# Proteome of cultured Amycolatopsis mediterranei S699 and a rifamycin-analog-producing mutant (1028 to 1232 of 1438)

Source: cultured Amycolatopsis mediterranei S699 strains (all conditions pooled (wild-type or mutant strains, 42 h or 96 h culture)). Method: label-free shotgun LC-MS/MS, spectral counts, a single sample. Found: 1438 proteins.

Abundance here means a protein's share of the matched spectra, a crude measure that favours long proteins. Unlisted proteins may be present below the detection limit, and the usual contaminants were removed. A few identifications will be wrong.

rank	gene	protein	abundance (ppm)
1028	ftsI	Cell division protein FtsI	110
1029	AMED_6969	Short-chain dehydrogenase/reductase SDR	110
1030	AMED_8996	Isochorismatase	110
1031	AMED_7675	MutT-like protein	110
1032	AMED_9076	Putative hydrolase of the HAD superfamily	110
1033	RAM_40905	Glycine/betaine ABC transporter ATPase	110
1034	RAM_08875	Carbonic anhydrase/acetyltransferase	110
1035	pdxT	Pyridoxal 5'-phosphate synthase subunit PdxT	110
1036	coaE	Dephospho-CoA kinase	110
1037	nucS	Endonuclease NucS	110
1038	RAM_06070	4-aminobutyrate aminotransferase	110
1039	RAM_45230	Purine phosphoribosyltransferase	110
1040	RAM_40525	Uncharacterized protein	110
1041	pyrD	Dihydroorotate dehydrogenase (quinone)	110
1042	RAM_14595	LytR family transcriptional regulator	110
1043	AMED_7556	Rieske 2Fe-2S family protein	110
1044	pcoC	Copper resistance protein	110
1045	egtC	Gamma-glutamyl-hercynylcysteine sulfoxide hydrolase	110
1046	AMED_4138	YbaB/EbfC DNA-binding family protein	110
1047	phnF	GntR family transcriptional regulator	110
1048	AMED_2817	Peptidyl-prolyl cis-trans isomerase	110
1049	AMED_2724	Phosphocarrier protein	110
1050	nuoB	NADH-quinone oxidoreductase subunit B	110
1051	AMED_0732	Excreted virulence factor EspC, type VII ESX diderm	110
1052	psd	Phosphatidylserine decarboxylase proenzyme	110
1053	AMED_1061	DUF3117 domain-containing protein	110
1054	AMED_0338	Iron-containing alcohol dehydrogenase	110
1055	AMED_6813	Beta-lactamase class B	110
1056	lrp	Lrp/AsnC family transcriptional regulator	110
1057	AMED_1027	Aminotransferase	110
1058	cysK	Cysteine synthase	110
1059	AMED_8407	Periplasmic substrate-binding component of ABC-type sugar transport system	110
1060	RAM_41785	Thioesterase	110
1061	uvrA	UvrABC system protein A	110
1062	RAM_39520	Uncharacterized protein	110
1063	RAM_39575	dITP/XTP pyrophosphatase	110
1064	RAM_44095	Uncharacterized protein	110
1065	hrcA	Heat-inducible transcription repressor HrcA	110
1066	ruvA	Holliday junction ATP-dependent DNA helicase RuvA	110
1067	AMED_4117	Fatty acid desaturase	110
1068	AMED_0324	DUF11 domain-containing protein	110
1069	hemY	Protoporphyrinogen oxidase	110
1070	senX	Two-component system histidine kinase	110
1071	AMED_8531	Roadblock/LC7 family protein	110
1072	AMED_0880	NAD-dependent aldehyde dehydrogenase	110
1073	AMED_5441	FAD-dependent oxidoreductase	110
1074	AMED_1489	Uncharacterized protein	110
1075	Q9AE02	Putative 3-(3-hydroxylphenyl) propionate hydroxylase	110
1076	RAM_43115	Amidohydrolase	110
1077	AMED_8113	Short-chain dehydrogenase	110
1078	srtA	Sortase-like protein	110
1079	AMED_4159	LysR family transcriptional regulator	110
1080	AMED_0974	Predicted membrane protein	110
1081	ftsK	DNA segregation ATPase FtsK/SpoIIIE	110
1082	AMED_0207	Oxidoreductase	110
1083	RAM_00235	Para-aminobenzoate synthase component II	90
1084	argB	Acetylglutamate kinase	90
1085	rihA	Purine nucleosidase	90
1086	AMED_1246	UPF0182 protein AMED_1246	90
1087	fes	Enterochelin esterase and related enzyme	90
1088	AMED_5180	NADPH:quinone reductase and related Zn-dependent oxidoreductase	90
1089	AMED_4923	Metallophosphoesterase	90
1090	AMED_6139	Aromatic compounds degradation protein paaI	90
1091	AMED_6237	Non-ribosomal peptide synthetase	90
1092	AMED_6264	PPE domain-containing protein	90
1093	RAM_44040	Uncharacterized protein	90
1094	era	GTPase Era	90
1095	AMED_0147	Ferritin	90
1096	AMED_8494	Fatty-acyl-CoA synthase	90
1097	AMED_9327	DUF3558 domain-containing protein	90
1098	RAM_15770	Lysyl tRNA synthetase-like protein	90
1099	RAM_47110	Uncharacterized protein	90
1100	RAM_32170	Methyltransferase	90
1101	AMED_6325	VOC domain-containing protein	90
1102	AMED_3040	Carbon-monoxide dehydrogenase medium subunit	90
1103	ribH	6,7-dimethyl-8-ribityllumazine synthase	90
1104	RAM_07705	Dimethylallyltranstransferase	90
1105	AMED_0239	ATPase component of ABC-type polysaccharide/polyol phosphate transport system	90
1106	murB	UDP-N-acetylenolpyruvoylglucosamine reductase	90
1107	AMED_0019	XRE family transcriptional regulator	90
1108	dcyD	1-aminocyclopropane-1-carboxylate deaminase	90
1109	smc	Chromosome partition protein Smc	90
1110	paaK	Phenylacetate-coenzyme A ligase	90
1111	ligA	DNA ligase	90
1112	udhA	NAD(P) transhydrogenase	90
1113	AMED_4949	VWFA domain-containing protein	90
1114	AMED_4147	Mini-circle protein	90
1115	metB	Cystathionine gamma-synthase	90
1116	paaA	Phenylacetate-CoA oxygenase subunit PaaA	90
1117	RAM_36330	Uncharacterized protein	90
1118	hisE	Phosphoribosyl-ATP pyrophosphatase	90
1119	RAM_47475	Uncharacterized protein	90
1120	RAM_40320	Uncharacterized protein	90
1121	RAM_11250	NLP/P60-family protein	90
1122	dnaE	DNA-directed DNA polymerase	90
1123	AMED_9173	Iron-sulfur-binding reductase	90
1124	RAM_12955	Hydrolase	90
1125	pckG	Phosphoenolpyruvate carboxykinase	90
1126	RAM_03005	UPF0336 protein RAM_03005	90
1127	RAM_08210	Uncharacterized protein	90
1128	RAM_07955	Phenylacetic acid degradation protein PaaC	90
1129	AMED_8872	FMN reductase	90
1130	AMED_9111	Luciferase-like domain-containing protein	90
1131	pdxH	Pyridoxine/pyridoxamine 5'-phosphate oxidase	90
1132	AMED_8045	HEPN domain-containing protein	90
1133	AMED_8384	UPF0271 protein AMED_8384	90
1134	AMED_6533	ATPase component of ABC-type Fe3+-siderophores transport system	90
1135	aroA	3-phosphoshikimate 1-carboxyvinyltransferase	90
1136	AMED_7634	5-amino-6-(5-phosphoribosylamino)uracil reductase	90
1137	engA	GTPase Der	90
1138	AMED_6649	Siderophore-interacting protein	90
1139	helY	ATP-dependent RNA helicase HelY	90
1140	AMED_5425	SchA/CurD-like protein	90
1141	malQ	4-alpha-glucanotransferase	90
1142	AMED_2642	DUF3000 domain-containing protein	90
1143	AMED_1116	TetR family transcriptional regulator	90
1144	AMED_2290	TetR family transcriptional regulator	90
1145	rfbA	Glucose-1-phosphate thymidylyltransferase	90
1146	iolB	5-deoxy-glucuronate isomerase	90
1147	AMED_0442	2-haloacid dehalogenase	90
1148	gmd	GDP-mannose 4,6-dehydratase	90
1149	lepA	Elongation factor 4	90
1150	RAM_13785	Uncharacterized protein	90
1151	RAM_13225	Inositol-1-monophosphatase	90
1152	O52564	DNTP-hexose 3,5 epimerase	90
1153	RAM_13180	Malto-oligosyltrehalose trehalohydrolase	90
1154	RAM_06845	Uncharacterized protein	90
1155	RAM_01145	Phosphoribose diphosphate:decaprenyl-phosphate phosphoribosyltransferase	90
1156	RAM_07645	Peptidase	90
1157	lepB	Signal peptidase I	75
1158	AMED_1819	Putative antitoxin VapB45-like DNA-binding HTH domain-containing protein	75
1159	AMED_1788	Methyltransferase	75
1160	AMED_2405	Signal transduction protein	75
1161	AMED_0566	Epimerase/dehydratase	75
1162	AMED_4103	Monooxygenase	75
1163	desR	Two-component system response regulator	75
1164	AMED_7782	ATP synthase protein I	75
1165	mprA	Two-component system response regulator	75
1166	AMED_1560	TetR family transcriptional regulator	75
1167	AMED_1041	Cytokinin riboside 5'-monophosphate phosphoribohydrolase	75
1168	prpE	Propionyl-CoA synthetase	75
1169	AMED_1042	Cytokinin riboside 5'-monophosphate phosphoribohydrolase	75
1170	AMED_7924	Secreted protein	75
1171	AMED_2862	Helix-turn-helix domain-containing protein	75
1172	RAM_02335	Uncharacterized protein	75
1173	RAM_08470	Vitamin-B12 independent methionine synthase	75
1174	dedA	DedA-like membrane protein	75
1175	AMED_9322	YbaB/EbfC DNA-binding family protein	75
1176	AMED_8962	tRNA adenosine deaminase-associated protein	75
1177	AMED_9184	YCII-related domain-containing protein	75
1178	O52559	Pyridoxamine 5'-phosphate oxidase N-terminal domain-containing protein	75
1179	RAM_00795	Homogentisate 1,2-dioxygenase	75
1180	dapF	Diaminopimelate epimerase	75
1181	RAM_11195	Signal transduction protein	75
1182	RAM_35300	Translation factor	75
1183	RAM_47740	Uncharacterized protein	75
1184	mrp	Iron-sulfur cluster carrier protein	75
1185	RAM_27015	Uncharacterized protein	75
1186	RAM_02720	NADH:ubiquinone oxidoreductase subunit L	75
1187	nuoH	NADH-quinone oxidoreductase subunit H	75
1188	RAM_33780	Uncharacterized protein	75
1189	AMED_1722	IclR family transcriptional regulator	75
1190	RAM_24825	Uncharacterized protein	75
1191	RAM_11070	TRAP transport system solute receptor	75
1192	AMED_2160	Short-chain dehydrogenase	75
1193	AMED_3878	GntR family transcriptional regulator	75
1194	AMED_4426	Xylitol oxidase	75
1195	AMED_4950	DUF58 domain-containing protein	75
1196	AMED_6329	Ribosomal RNA large subunit methyltransferase K/L-like methyltransferase domain-containing protein	75
1197	thyX	Flavin-dependent thymidylate synthase	75
1198	AMED_8037	MucB/RseB N-terminal domain-containing protein	75
1199	AMED_8575	MarR family transcriptional regulator	75
1200	RAM_13405	Uncharacterized protein	75
1201	RAM_13200	Uncharacterized protein	75
1202	RAM_12715	TetR family transcriptional regulator	75
1203	RAM_12435	Long-chain acyl-CoA synthetase	75
1204	RAM_43510	Heme oxygenase	75
1205	AMED_2709	VOC domain-containing protein	75
1206	RAM_39340	Peptidase/hydrolase	75
1207	RAM_10445	8-amino-7-oxononanoate synthase	75
1208	RAM_10295	Alpha/beta hydrolase	75
1209	RAM_25045	Uncharacterized protein	75
1210	AMED_8605	Membrane dipeptidase	75
1211	RAM_22435	Sugar ABC transporter periplasmic protein	75
1212	RAM_09745	Hydroxydechloroatrazine ethylaminohydrolase	75
1213	RAM_09445	Protocatechuate 3,4-dioxygenase, alpha subunit	75
1214	RAM_21060	Uncharacterized protein	75
1215	RAM_02370	Ppx/GppA phosphatase	75
1216	RAM_40920	dTDP-4-dehydrorhamnose 3,5-epimerase	75
1217	RAM_01750	ATP-NAD kinase	75
1218	AMED_2073	Putative dehydrogenase	75
1219	hflX	GTPase HflX	75
1220	AMED_8403	4-phosphopantetheinyl transferase	75
1221	purN	Phosphoribosylglycinamide formyltransferase	75
1222	dnaA	Chromosomal replication initiator protein DnaA	75
1223	AMED_4864	Short-chain dehydrogenase/reductase SDR	75
1224	AMED_7680	Two-component system sensor kinase	75
1225	eda	2-dehydro-3-deoxyphosphogluconate aldolase/4-hydroxy-2-oxoglutarate aldolase	75
1226	fadB	3-hydroxyacyl-CoA dehydrogenase	75
1227	AMED_9343	TNT domain-containing protein	75
1228	AMED_8699	LacI family transcriptional regulator	75
1229	RAM_40845	Uncharacterized protein	75
1230	RAM_02180	Uncharacterized protein	75
1231	RAM_35175	Uncharacterized protein	75
1232	RAM_11830	Geranylgeranyl pyrophosphate synthase	75